== Mus musculus Usp14, Ubiquitin carboxyl-terminal hydrolase 14 (entries 1 to 224 of 448) ==

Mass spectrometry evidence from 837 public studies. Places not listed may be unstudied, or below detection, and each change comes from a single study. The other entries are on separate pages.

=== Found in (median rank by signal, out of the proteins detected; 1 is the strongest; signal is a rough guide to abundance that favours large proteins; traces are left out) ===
• IMG microglial cells [no. 200 of 7700 (2 studies, 140 to 260)]
• spinal cord stem cell cultures [no. 210 of 4900 (1 study)]
• E0771 cells [no. 240 of 6000 (1 study)]
• ML-1 cells [no. 320 of 7000 (1 study)]
• MH22a cells [no. 330 of 6300 (1 study)]
• immortalized macrophages [no. 260 of 3400 (2 studies, 170 to 340)]
• N9 microglia [no. 360 of 6300 (1 study)]
• embryo head [no. 390 of 7400 (1 study)]
• MEF cells [no. 330 of 5100 (1 study)]
• BV-2 cells [no. 360 of 6000 (5 studies, 280 to 520)]
• C2C12 cells [no. 370 of 6100 (2 studies, 330 to 400)]
• cortex [no. 310 of 4200 (3 studies, 90 to 900)]
• Pfa1 cells [no. 310 of 4100 (1 study)]
• corpus callosum [no. 350 of 5100 (2 studies, 340 to 360)]
• LLC cells [no. 370 of 5500 (1 study)]
• mini-oocytes [no. 410 of 6000 (1 study)]
• rectus femoris muscle [no. 280 of 2700 (1 study)]
• reticulocytes [no. 240 of 2000 (1 study)]
• CGR8 cells [no. 420 of 6000 (1 study)]
• peripheral nerve [no. 300 of 2900 (1 study)]
• MPC3 cells [no. 290 of 2500 (1 study)]
• NSC-34 cells [no. 470 of 6300 (1 study)]
• pancreatic cancer organoids [no. 430 of 5100 (1 study)]
• CLU177 cells [no. 380 of 4100 (1 study)]
• thymus [no. 550 of 7800 (3 studies, 500 to 970)]
• midbrain [no. 440 of 5100 (1 study)]
• neuroblastoma tumor [no. 570 of 8200 (2 studies, 560 to 570)]
• lung fibroblasts [no. 530 of 7100 (1 study)]
• pluripotent stem cells [no. 540 of 7000 (1 study)]
• osteoclasts [no. 380 of 3400 (1 study)]
• BMA3.1A7 cells [no. 500 of 5500 (1 study)]
• cancer-associated fibroblasts [no. 500 of 5500 (1 study)]
• inhibitory forebrain neurons [no. 420 of 3800 (1 study)]
• spinal cord neural stem cells [no. 510 of 5400 (1 study)]
• spermatocytes [no. 590 of 7000 (1 study)]
• spermatogonia [no. 550 of 5900 (2 studies, 400 to 700)]
• RAW264.7 cells (Mus musculus with Streptococcus suis) [no. 380 of 2800 (1 study)]
• RAW264.7 cells [no. 450 of 3800 (6 studies, 340 to 1400)]
• AML cells [no. 550 of 5600 (1 study)]
• immortalized bone marrow-derived macrophages [no. 490 of 4400 (5 studies, 260 to 520)]
• muscle satellite cells [no. 380 of 2700 (1 study)]
• spinal cord macrophages [no. 680 of 8400 (1 study)]
• blood progenitor cells [no. 680 of 8300 (1 study)]
• Hoxb8-derived macrophages [no. 540 of 5100 (2 studies, 470 to 600)]
• macrophages [no. 560 of 5500 (2 studies, 500 to 620)]
• cortical neurons (Mus musculus with West Nile virus) [no. 540 of 4800 (1 study)]
• Hoxb8-FL cells [no. 390 of 2600 (1 study)]
• LM3 cells [no. 610 of 5800 (1 study)]
• retinal progenitor cells [no. 550 of 4700 (1 study)]
• B16-F10 cells [no. 690 of 7400 (1 study)]
• TtT/GF cells [no. 360 of 2000 (1 study)]
• iKras PDAC cells [no. 590 of 5100 (1 study)]
• natural killer cells [no. 560 of 4600 (1 study)]
• lung tumor-derived cells [no. 360 of 1800 (1 study)]
• mIMCD-3 cells [no. 600 of 5100 (2 studies, 470 to 720)]
• anterior presomitic mesoderm [no. 730 of 7500 (1 study)]
• tenocytes [no. 660 of 6200 (1 study)]
• lymph node T cells [no. 710 of 7000 (1 study)]
• somites [no. 740 of 7500 (1 study)]
• late 2-cell embryo [no. 620 of 5200 (2 studies, 590 to 650)]
• late 1-cell embryo [no. 630 of 5200 (2 studies, 580 to 670)]
• preosteoclasts [no. 640 of 5600 (1 study)]
• pericytes [no. 620 of 5000 (1 study)]
• leukemia stem cells [no. 680 of 6100 (2 studies, 660 to 700)]
• activated splenocytes [no. 620 of 5000 (1 study)]
• cytotoxic T cells [no. 710 of 6600 (5 studies, 490 to 880)]
• prefrontal cortex [no. 660 of 5600 (4 studies, 480 to 1200)]
• Ba/F3 cells [no. 620 of 4900 (3 studies, 420 to 910)]
• paw skin [no. 740 of 6900 (2 studies, 700 to 780)]
• primary neurons [no. 850 of 9200 (1 study)]
• posterior presomitic mesoderm [no. 770 of 7400 (1 study)]
• blastocyst [no. 580 of 4200 (5 studies, 370 to 670)]
• MII oocytes [no. 650 of 5200 (3 studies, 570 to 860)]
• nucleus pulposus [no. 600 of 4300 (1 study)]
• small cell lung cancer cells [no. 710 of 5700 (1 study)]
• hippocampal neurons [no. 800 of 7300 (2 studies, 630 to 970)]
• B16 cells [no. 700 of 5600 (1 study)]
• activated B cells [no. 830 of 7800 (2 studies, 800 to 860)]
• J774A.1 cells [no. 740 of 5900 (1 study)]
• mast cells [no. 780 of 6600 (1 study)]
• neural progenitor cells [no. 650 of 4600 (2 studies, 650 to 660)]
• Th2 cells [no. 810 of 7200 (2 studies, 750 to 880)]
• lineage-negative bone marrow cells [no. 610 of 4000 (1 study)]
• embryonic fibroblasts [no. 670 of 4800 (26 studies, middle half 540 to 790)]
• muscle stem cells [no. 740 of 5900 (2 studies, 290 to 1200)]
• cardiac outflow tract [no. 770 of 6200 (1 study)]
• spleen [no. 780 of 6300 (12 studies, middle half 580 to 1100)]
• lung neutrophils [no. 620 of 4000 (2 studies, 480 to 760)]
• preCFU-E bone marrow progenitors [no. 660 of 4400 (1 study)]
• muscle [no. 590 of 3500 (3 studies, 400 to 650)]
• cortical neurons [no. 700 of 4900 (9 studies, middle half 590 to 1000)]
• T-cell blasts [no. 640 of 4100 (1 study)]
• MutuDC cells [no. 810 of 6400 (1 study)]
• testis [no. 750 of 5500 (8 studies, middle half 660 to 830)]
• primary myoblasts [no. 720 of 5000 (2 studies, 330 to 1100)]
• activated CD4+ T cells [no. 690 of 4600 (2 studies, 610 to 780)]
• gonadal white adipocytes [no. 890 of 7600 (1 study)]
• embryonic stem cells [no. 720 of 5000 (25 studies, middle half 520 to 980)]
• dorsal root ganglion [no. 910 of 7900 (3 studies, 570 to 1200)]
• full-grown oocytes [no. 580 of 3200 (2 studies, 380 to 790)]
• pre-B cells [no. 570 of 3000 (2 studies, 520 to 610)]
• lung adenocarcinoma cells [no. 770 of 5500 (1 study)]
• bone marrow pro/pre-B cells [no. 670 of 4200 (1 study)]
• Hepa 1-6 cells [no. 830 of 6100 (2 studies, 530 to 1100)]
• bone marrow neutrophils [no. 650 of 3700 (4 studies, 460 to 920)]
• soleus muscle [no. 620 of 3500 (8 studies, middle half 500 to 1000)]
• muscle-tendon junction [no. 620 of 3400 (1 study)]
• cortical astrocytes [no. 660 of 3900 (2 studies, 570 to 750)]
• intestinal organoids [no. 720 of 4600 (3 studies, 450 to 780)]
• gastruloids [no. 750 of 5000 (1 study)]
• cultured microglia [no. 890 of 7000 (1 study)]
• germinal vesicle oocytes [no. 650 of 3800 (2 studies, 350 to 960)]
• hematopoietic progenitor cells [no. 880 of 6600 (1 study)]
• skin fibroblasts [no. 800 of 5400 (1 study)]
• brainstem [no. 770 of 5000 (2 studies, 580 to 960)]
• CD8+ T cells [no. 890 of 6500 (15 studies, middle half 710 to 1100)]
• B cells [no. 850 of 6000 (3 studies, 490 to 1500)]
• fibroblasts [no. 880 of 6400 (2 studies, 820 to 940)]
• alveolar macrophages [no. 700 of 4000 (1 study)]
• cortical thymic epithelial cells [no. 600 of 2900 (1 study)]
• pancreatic epithelial cells [no. 820 of 5400 (1 study)]
• bEnd.3 cells [no. 810 of 5300 (2 studies, 790 to 840)]
• colon (Mus musculus with Citrobacter rodentium) [no. 780 of 4700 (1 study)]
• triceps brachii muscle [no. 520 of 2000 (1 study)]
• preMegE bone marrow progenitors [no. 750 of 4200 (1 study)]
• spleen B cells [no. 890 of 5900 (2 studies, 870 to 920)]
• monocytic MDSCs [no. 510 of 1900 (1 study)]
• gastrocnemius muscle [no. 620 of 2700 (7 studies, 280 to 960)]
• cardiac endothelial cells [no. 550 of 2100 (1 study)]
• Pfa1 embryonic fibroblasts [no. 520 of 1900 (1 study)]
• NIH-3T3 cells [no. 780 of 4300 (9 studies, middle half 570 to 940)]
• hypothalamus [no. 760 of 3900 (9 studies, middle half 650 to 1000)]
• spleen T cells [no. 700 of 3300 (1 study)]
• GT1-7 cells [no. 740 of 3700 (1 study)]
• extensor digitorum longus muscle [no. 710 of 3400 (2 studies, 500 to 920)]
• neocortex [no. 870 of 5100 (1 study)]
• bone marrow-derived macrophages [no. 730 of 3600 (13 studies, middle half 500 to 810)]
• diaphragm [no. 960 of 6100 (1 study)]
• head [no. 940 of 5800 (1 study)]
• microglia [no. 930 of 5600 (10 studies, middle half 810 to 1100)]
• quadriceps muscle [no. 690 of 3100 (3 studies, 580 to 1000)]
• oocytes [no. 560 of 2000 (7 studies, 240 to 1100)]
• lens fiber cells [no. 600 of 2300 (1 study)]
• AML12 cells [no. 800 of 4100 (3 studies, 660 to 1100)]
• mammary tumor cells [no. 660 of 2800 (2 studies, 330 to 1000)]
• T cells [no. 900 of 5100 (4 studies, 450 to 1300)]
• femur [no. 1000 of 6200 (1 study)]
• cardiomyocytes [no. 800 of 3900 (2 studies, 760 to 840)]
• skeletal muscle [no. 730 of 3300 (15 studies, middle half 540 to 950)]
• primary hepatocytes [no. 900 of 4900 (2 studies, 890 to 910)]
• left ventricle [no. 880 of 4700 (6 studies, 700 to 1100)]
• activated T cells [no. 620 of 2300 (1 study)]
• right ventricle [no. 900 of 4800 (4 studies, 810 to 1100)]
• hepatoma cells [no. 1200 of 8600 (1 study)]
• bone marrow monocytes [no. 840 of 4100 (1 study)]
• CD4+ T cells [no. 1000 of 6100 (9 studies, middle half 960 to 1200)]
• round spermatids [no. 1000 of 6100 (2 studies, 910 to 1200)]
• brain [no. 880 of 4400 (45 studies, middle half 720 to 1100)]
• thoracic aorta [no. 1200 of 7900 (1 study)]
• embryo [no. 980 of 5400 (2 studies, 820 to 1100)]
• morula [no. 660 of 2400 (4 studies, 530 to 840)]
• striatum [no. 960 of 5100 (9 studies, middle half 920 to 1100)]
• forearm bone [no. 1100 of 6400 (1 study)]
• Th17 cells [no. 910 of 4600 (2 studies, 700 to 1100)]
• podocytes [no. 990 of 5500 (2 studies, 750 to 1200)]
• left atrium [no. 980 of 5300 (2 studies, 920 to 1000)]
• thalamus [no. 970 of 5200 (2 studies, 910 to 1000)]
• kidney medullary cells [no. 880 of 4200 (1 study)]
• neural retina [no. 1100 of 6200 (2 studies, 970 to 1200)]
• right atrium [no. 1000 of 5500 (2 studies, 940 to 1100)]
• oocytes and preimplantation embryos [no. 700 of 2600 (1 study)]
• tendon [no. 830 of 3600 (1 study)]
• Y1 cells [no. 800 of 3400 (1 study)]
• blood myeloid cells [no. 1100 of 6000 (1 study)]
• cultured hippocampal neurons [no. 920 of 4400 (1 study)]
• ovary [no. 1200 of 6900 (2 studies, 1000 to 1300)]
• adipose tissue [no. 1100 of 6500 (1 study)]
• pelvis [no. 1100 of 6100 (1 study)]
• 8-cell embryo [no. 610 of 1900 (4 studies, 500 to 780)]
• Neuro-2a cells [no. 1000 of 5200 (4 studies, 800 to 1200)]
• bone marrow [no. 940 of 4400 (4 studies, 500 to 1000)]
• bone marrow inflammatory monocytes [no. 1100 of 6700 (1 study)]
• frontal cortex [no. 920 of 4200 (3 studies, 690 to 1400)]
• hippocampus [no. 930 of 4300 (42 studies, middle half 700 to 1100)]
• pancreas [no. 990 of 4800 (4 studies, 450 to 1500)]
• peritoneal macrophages [no. 1200 of 6800 (1 study)]
• gastric epithelial cells [no. 960 of 4400 (1 study)]
• Hoxb8 progenitor cells [no. 1000 of 4800 (1 study)]
• bone marrow-derived dendritic cells [no. 780 of 2900 (2 studies, 480 to 1100)]
• marginal zone B cells [no. 1000 of 4900 (1 study)]
• granulosa cells [no. 830 of 3200 (1 study)]
• splenic marginal zone B cells [no. 1000 of 4900 (1 study)]
• heart infarct border zone [no. 790 of 2900 (1 study)]
• sciatic nerve [no. 1100 of 5500 (6 studies, 360 to 1500)]
• intestinal epithelial cells [no. 1300 of 7300 (1 study)]
• liver sinusoidal endothelial cells [no. 1200 of 6500 (1 study)]
• 4-cell embryo [no. 630 of 1700 (4 studies, 580 to 800)]
• spinal cord [no. 870 of 3300 (5 studies, 730 to 1200)]
• peritoneal mast cells [no. 1100 of 4700 (1 study)]
• γδT17 cells [no. 1200 of 6100 (1 study)]
• bone marrow-derived macrophages (Mus musculus with Mycobacterium avium) [no. 720 of 2100 (1 study)]
• embryonic cerebral cortex [no. 1200 of 6200 (2 studies, 1100 to 1400)]
• dendritic cells [no. 370 of 560 (1 study)]
• heart [no. 920 of 3500 (34 studies, middle half 770 to 1200)]
• NCU10K cells [no. 940 of 3600 (1 study)]
• neural stem cells [no. 930 of 3600 (4 studies, 790 to 1100)]
• lung tumor [no. 1100 of 5000 (2 studies, 650 to 1600)]
• 3T3-L1 adipocytes [no. 860 of 3000 (1 study)]
• visceral adipose tissue [no. 1300 of 6300 (2 studies, 960 to 1500)]
• colon epithelial cells [no. 1100 of 4700 (5 studies, 280 to 1600)]
• 2-cell embryo [no. 680 of 1800 (2 studies, 540 to 810)]
• MIN6 cells [no. 1200 of 5600 (2 studies)]
• cortical cultures (Mus musculus with Human alphaherpesvirus 1) [no. 1000 of 4100 (1 study)]
• epididymal white adipose tissue [no. 1100 of 4800 (5 studies, 690 to 1300)]
• cerebral cortex [no. 1100 of 4800 (14 studies, middle half 940 to 1300)]
• induced regulatory T cells [no. 980 of 3800 (1 study)]
• olfactory bulb [no. 970 of 3600 (3 studies, 790 to 1100)]
• lens [no. 900 of 3100 (2 studies, 790 to 1000)]
• C2C12 myotubes [no. 990 of 3700 (4 studies, 770 to 1200)]
• small intestine [no. 1300 of 6000 (2 studies, 1100 to 1400)]
• blood plasma [no. 680 of 1700 (2 studies, 650 to 700)]
• subcutaneous adipose tissue [no. 1300 of 6200 (2 studies, 1100 to 1500)]
• tibialis anterior muscle [no. 720 of 1900 (4 studies, 550 to 1000)]
• ventral tegmental area [no. 940 of 3200 (1 study)]